LOC100500022 – Ribosomal_L6e_N domain-containing protein, Glycine max [A0A0R0ISR2]

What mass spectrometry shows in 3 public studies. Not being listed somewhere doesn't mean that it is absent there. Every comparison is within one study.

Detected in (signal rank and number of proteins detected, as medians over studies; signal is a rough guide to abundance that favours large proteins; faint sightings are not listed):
* radicle	no. 800 of 3100 (1 study)
* leaf	no. 480 of 850 (1 study)
* leaf (Glycine max with Tetranychus urticae)	no. 510 of 840 (1 study)
* root	no. 3800 of 5500 (1 study)